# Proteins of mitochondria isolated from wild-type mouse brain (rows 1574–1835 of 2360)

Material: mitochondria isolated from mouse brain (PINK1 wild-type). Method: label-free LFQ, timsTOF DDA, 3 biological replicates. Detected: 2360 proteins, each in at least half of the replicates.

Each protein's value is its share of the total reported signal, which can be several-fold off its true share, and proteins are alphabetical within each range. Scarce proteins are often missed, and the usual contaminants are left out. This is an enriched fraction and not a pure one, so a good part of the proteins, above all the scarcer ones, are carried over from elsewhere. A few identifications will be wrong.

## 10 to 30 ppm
Gene name	Protein name
Abhd6	Monoacylglycerol lipase ABHD6
Ablim1	Actin-binding LIM protein 1
Ablim2	Actin-binding LIM protein 2
Acox1	Peroxisomal acyl-coenzyme A oxidase 1
Acp6	Lysophosphatidic acid phosphatase type 6
Acyp2	Acylphosphatase-2
Adissp	Adipose-secreted signaling protein
Afg1l	AFG1-like ATPase
Agap2	Arf-GAP with GTPase, ANK repeat and PH domain-containing protein 2
Agap3	Arf-GAP with GTPase, ANK repeat and PH domain-containing protein 3
Arhgap44	Rho GTPase-activating protein 44
Arl8a	ADP-ribosylation factor-like protein 8A
Arpc5	Actin-related protein 2/3 complex subunit 5
Arpp19	cAMP-regulated phosphoprotein 19
Arrb1	Beta-arrestin-1
Atl2	Atlastin-2
Atp2c1	Calcium-transporting ATPase type 2C member 1
Atp4a	Potassium-transporting ATPase alpha chain 1
Atpaf1	ATP synthase mitochondrial F1 complex assembly factor 1
Atxn10	Ataxin-10
Bag6	Large proline-rich protein BAG6
Banf1	Barrier-to-autointegration factor
Bcas3	BCAS3 microtubule associated cell migration factor
Brsk1	Serine/threonine-protein kinase BRSK1
Brsk2	Serine/threonine-protein kinase BRSK2
Cacna2d3	Voltage-dependent calcium channel subunit alpha-2/delta-3
Ccdc127	Coiled-coil domain-containing protein 127
Ccdc47	PAT complex subunit CCDC47
Cdc42ep4	Cdc42 effector protein 4
Chgb	Secretogranin-1
Chp1	Calcineurin B homologous protein 1
Cisd3	CDGSH iron-sulfur domain-containing protein 3, mitochondrial
Ckm	Creatine kinase M-type
Cnpy2	Protein canopy homolog 2
Coa6	Cytochrome c oxidase assembly factor 6 homolog
Copb1	Coatomer subunit beta
Copb2	Coatomer subunit beta'
Copg1	Coatomer subunit gamma-1
Cops2	COP9 signalosome complex subunit 2
Cops5	COP9 signalosome complex subunit 5
Cops8	COP9 signalosome complex subunit 8
Coq6	Ubiquinone biosynthesis monooxygenase COQ6, mitochondrial
Cpox	Oxygen-dependent coproporphyrinogen-III oxidase, mitochondrial
Crkl	Crk-like protein
Csde1	Cold shock domain-containing protein E1
Csnk2a2	Casein kinase II subunit alpha'
Ctnna1	Catenin alpha-1
Ctnnd1	Catenin delta-1
Ctsa	Lysosomal protective protein
Cttnbp2	Cortactin-binding protein 2
Cul5	Cullin-5
Cuta	Protein CutA
Cyp46a1	Cholesterol 24-hydroxylase
Cyria	CYFIP-related Rac1 interactor A
Dctn4	Dynactin subunit 4
Ddx5	Probable ATP-dependent RNA helicase DDX5
Dgkb	Diacylglycerol kinase beta
Dgke	Diacylglycerol kinase epsilon
Dlgap4	Disks large-associated protein 4
Dmtn	Dematin
Dync1i1	Cytoplasmic dynein 1 intermediate chain 1
Dync1i2	Cytoplasmic dynein 1 intermediate chain 2
Dynlt3	Dynein light chain Tctex-type 3
Echdc1	Ethylmalonyl-CoA decarboxylase
Ecsit	Evolutionarily conserved signaling intermediate in Toll pathway, mitochondrial
Eif3j1/Eif3j2	Eukaryotic translation initiation factor 3 subunit J-A
Eif4b	Eukaryotic translation initiation factor 4B
Eif4e	Eukaryotic translation initiation factor 4E
Elmo2	Engulfment and cell motility protein 2
Elob	Elongin-B
Eloc	Elongin-C
Ensa	Alpha-endosulfine
Ephx2	Bifunctional epoxide hydrolase 2
Exoc4	Exocyst complex component 4
Fam185a	Protein FAM185A
Fam210a	Protein FAM210A
Fdxr	NADPH:adrenodoxin oxidoreductase, mitochondrial
Fermt2	Fermitin family homolog 2
Fundc1	FUN14 domain-containing protein 1
Gabrb3	Gamma-aminobutyric acid receptor subunit beta-3
Gabrg2	Gamma-aminobutyric acid receptor subunit gamma-2
Gart	Trifunctional purine biosynthetic protein adenosine-3
Gatm	Glycine amidinotransferase, mitochondrial
Gclc	Glutamate--cysteine ligase catalytic subunit
Gfer	FAD-linked sulfhydryl oxidase ALR
Ggt7	Glutathione hydrolase 7
Gmps	GMP synthase [glutamine-hydrolyzing]
Grcc10	Protein C10
Grm1	Metabotropic glutamate receptor 1
Gstm7	Glutathione S-transferase
Gucy1b1	Guanylate cyclase soluble subunit beta-1
H3c2	Histone H3.2
Hcn1	Potassium/sodium hyperpolarization-activated cyclic nucleotide-gated channel 1
Hdhd3	Haloacid dehalogenase-like hydrolase domain-containing protein 3
Higd2a	HIG1 domain family member 2A
Hnrnpa3	Heterogeneous nuclear ribonucleoprotein A3
Hnrnph1	Heterogeneous nuclear ribonucleoprotein H
Iba57	Iron-sulfur cluster assembly factor IBA57, mitochondrial
Impact	Protein IMPACT
Iqsec2	IQ motif and SEC7 domain-containing protein 2
Itm2b	Integral membrane protein 2B
Kcnd2	A-type voltage-gated potassium channel KCND2
Kcnip4	Kv channel-interacting protein 4
Kcnma1	Calcium-activated potassium channel subunit alpha-1
Kctd16	BTB/POZ domain-containing protein KCTD16
Klc2	Kinesin light chain 2
Kyat3	Kynurenine--oxoglutarate transaminase 3
Lamtor2	Ragulator complex protein LAMTOR2
Llgl1	Lethal(2) giant larvae protein homolog 1
Lrpap1	Alpha-2-macroglobulin receptor-associated protein
Lyplal1	Lysophospholipase-like protein 1
Lyrm4	LYR motif-containing protein 4
Lyrm7	Complex III assembly factor LYRM7
Madd	MAP kinase-activating death domain protein
Magi2	Membrane-associated guanylate kinase, WW and PDZ domain-containing protein 2
Map1lc3a	Microtubule-associated protein 1 light chain 3 alpha
Mink1	Misshapen-like kinase 1
Mmab	Corrinoid adenosyltransferase MMAB
Mmgt1	ER membrane protein complex subunit 5
Mobp	Myelin-associated oligodendrocyte basic protein
Mrpl10	Large ribosomal subunit protein uL10m
Mrpl11	Large ribosomal subunit protein uL11m
Mrpl19	Large ribosomal subunit protein bL19m
Mrpl21	Large ribosomal subunit protein bL21m
Mrpl22	Large ribosomal subunit protein uL22m
Mrpl37	Large ribosomal subunit protein mL37
Mrpl38	Large ribosomal subunit protein mL38
Mrpl40	Large ribosomal subunit protein mL40
Mrps10	Small ribosomal subunit protein uS10m
Mrps15	Small ribosomal subunit protein uS15m
Mrps22	Small ribosomal subunit protein mS22
Mrps30	Large ribosomal subunit protein mL65
Mrps34	Small ribosomal subunit protein mS34
Mrps35	Small ribosomal subunit protein mS35
Mtco1	Cytochrome c oxidase subunit 1
Naca	Nascent polypeptide-associated complex subunit alpha
Nae1	NEDD8-activating enzyme E1 regulatory subunit
Nars2	Asparaginyl-tRNA synthetase
Ncl	Nucleolin
Ncln	BOS complex subunit NCLN
Ndufaf7	Protein arginine methyltransferase NDUFAF7, mitochondrial
Nebl	LIM zinc-binding domain-containing Nebulette
Nptxr	Neuronal pentraxin receptor
Nrp2	Neuropilin-2
Nt5m	5'(3')-deoxyribonucleotidase, mitochondrial
Nubpl	Iron-sulfur cluster transfer protein NUBPL
Numbl	Numb-like protein
Opa3	Optic atrophy 3 protein homolog
Osbp	Oxysterol-binding protein 1
Osbpl8	Oxysterol-binding protein-related protein 8
Pam16	Mitochondrial import inner membrane translocase subunit TIM16
Pars2	Probable proline--tRNA ligase, mitochondrial
Pde4b	Phosphodiesterase
Pepd	Xaa-Pro dipeptidase
Pfdn5	Prefoldin subunit 5
Pgls	6-phosphogluconolactonase
Phpt1	14 kDa phosphohistidine phosphatase
Pitpnm2	Membrane-associated phosphatidylinositol transfer protein 2
Plaa	Phospholipase A-2-activating protein
Plxna1	Plexin-A1
Poldip2	Polymerase delta-interacting protein 2
Ppm1h	Protein phosphatase 1H
Ppox	Protoporphyrinogen oxidase
Ppp1cc	Serine/threonine-protein phosphatase PP1-gamma catalytic subunit
Ppp1r1a	Protein phosphatase 1 regulatory subunit 1A
Ppp1r9a	Protein phosphatase 1, regulatory subunit 9A
Praf2	PRA1 family protein 2
Prkar1b	cAMP-dependent protein kinase type I-beta regulatory subunit
Prmt1	Protein arginine N-methyltransferase 1
Psmb6	Proteasome subunit beta type-6
Psmc1	26S proteasome regulatory subunit 4
Psmc2	26S proteasome regulatory subunit 7
Psmc4	26S proteasome regulatory subunit 6B
Psmd11	26S proteasome non-ATPase regulatory subunit 11
Psmd12	26S proteasome non-ATPase regulatory subunit 12
Ptk2b	Protein-tyrosine kinase 2-beta
Ptpmt1	Phosphatidylglycerophosphatase and protein-tyrosine phosphatase 1
Ptprn2	Receptor-type tyrosine-protein phosphatase N2
Purb	Transcriptional regulator protein Pur-beta
Pycr3	Pyrroline-5-carboxylate reductase 3
Qrsl1	Glutamyl-tRNA(Gln) amidotransferase subunit A, mitochondrial
Rab23	Ras-related protein Rab-23
Rab31	Ras-related protein Rab-31
Rab3gap1	Rab3 GTPase-activating protein catalytic subunit
Rab3gap2	Rab3 GTPase-activating protein non-catalytic subunit
Rab4b	Ras-related protein Rab-4B
Rab8a	Ras-related protein Rab-8A
Rad23b	UV excision repair protein RAD23 homolog B
Rapgef4	Rap guanine nucleotide exchange factor 4
Rars2	Probable arginine--tRNA ligase, mitochondrial
Rbx1	E3 ubiquitin-protein ligase RBX1
Relch	RAB11-binding protein RELCH
Rftn2	Raftlin-2
Rhot2	Mitochondrial Rho GTPase 2
Rimbp2	RIMS-binding protein 2
Rpl18a	Large ribosomal subunit protein eL20
Rpl36	Large ribosomal subunit protein eL36
Rps17	Small ribosomal subunit protein eS17
Rps25	Small ribosomal subunit protein eS25
Rras2	Ras-related protein R-Ras2
Rtcb	RNA-splicing ligase RtcB homolog
Ruvbl1	RuvB-like 1
Sar1a	Small COPII coat GTPase SAR1A
Scai	Protein SCAI
Sdhaf2	Succinate dehydrogenase assembly factor 2, mitochondrial
Serbp1	SERPINE1 mRNA-binding protein 1
Setd7	Histone-lysine N-methyltransferase SETD7
Sgta	Small glutamine-rich tetratricopeptide repeat-containing protein alpha
Sgtb	Small glutamine-rich tetratricopeptide repeat-containing protein beta
Sh3bgrl	Adapter Sh3bgrl
Skt	Sickle tail protein
Slc25a42	Mitochondrial coenzyme A transporter SLC25A42
Slc27a1	Long-chain fatty acid transport protein 1
Slc39a10	Zinc transporter ZIP10
Slc7a14	Solute carrier family 7 member 14
Snta1	Alpha-1-syntrophin
Snx2	Sorting nexin-2
Sparc	SPARC
Spg7	Mitochondrial inner membrane m-AAA protease component paraplegin
Sptb	Spectrin beta chain, erythrocytic
Sqor	Sulfide:quinone oxidoreductase, mitochondrial
Sqstm1	Sequestosome-1
Srgap2	SLIT-ROBO Rho GTPase-activating protein 2
Ssr4	Translocon-associated protein subunit delta
Strn	Striatin
Stxbp3	Syntaxin-binding protein 3
Stxbp5	Syntaxin-binding protein 5
Sugt1	Protein SGT1 homolog
Sult4a1	Sulfotransferase 4A1
Suox	Sulfite oxidase, mitochondrial
Syt12	Synaptotagmin-12
Tbca	Tubulin-specific chaperone A
Tbcb	Tubulin-folding cofactor B
Tecr	Very-long-chain enoyl-CoA reductase
Tfrc	Transferrin receptor protein 1
Timm22	Mitochondrial import inner membrane translocase subunit Tim22
Tjp1	Tight junction protein 1
Tjp2	Tight junction protein 2
Tln1	Talin-1
Tmed7	Transmembrane emp24 domain-containing protein 7
Tomm6	Mitochondrial import receptor subunit TOM6 homolog
Tpd52l2	Tumor protein D54
Traf3	TNF receptor-associated factor 3
Trim3	Tripartite motif-containing protein 3
Trio	Triple functional domain protein
Trnt1	CCA tRNA nucleotidyltransferase 1, mitochondrial
Tsc22d4	Tsc22 domain family, member 4
Ttc19	Tetratricopeptide repeat protein 19, mitochondrial
Txnrd1	Thioredoxin reductase 1, cytoplasmic
Uba5	Ubiquitin-like modifier-activating enzyme 5
Ube2o	(E3-independent) E2 ubiquitin-conjugating enzyme UBE2O
Ubqln1	Ubiquilin-1
Vac14	Protein VAC14 homolog
Vamp3	Vesicle-associated membrane protein 3
Vars1	Valine--tRNA ligase
Vgf	Neurosecretory protein VGF
Vps13c	Intermembrane lipid transfer protein VPS13C
Vps45	Vacuolar protein sorting-associated protein 45
Vti1b	Vesicle transport through interaction with t-SNAREs homolog 1B
Wdr37	WD repeat-containing protein 37
Yars1	Tyrosine--tRNA ligase, cytoplasmic
Yars2	Tyrosine--tRNA ligase, mitochondrial